## Transcription elongation factor spt5 (trf-3), Neurospora crassa [Q7S3C4]

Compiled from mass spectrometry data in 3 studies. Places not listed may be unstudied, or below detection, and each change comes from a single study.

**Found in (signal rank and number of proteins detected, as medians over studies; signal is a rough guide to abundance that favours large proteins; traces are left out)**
* conidia | #890 of 3600 (1 study)
* mycelium | #940 of 3600 (1 study)
* cultured cells | #1000 of 3200 (2 studies, 850 to 1200)